LOC100282612, PCI domain-containing protein, Zea mays

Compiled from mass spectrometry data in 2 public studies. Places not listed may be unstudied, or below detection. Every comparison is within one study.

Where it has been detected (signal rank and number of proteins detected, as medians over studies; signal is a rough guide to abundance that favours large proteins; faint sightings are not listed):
  root | rank 410 of 1000 (2 studies, 310 to 510)
  leaf | rank 670 of 1500 (1 study)

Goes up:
  leaves of popcorn maize seedlings of the osmotic-sensitive inbred line 1877-3 | PEG osmotic stress vs control in sensitive line | 1.8× (n=3)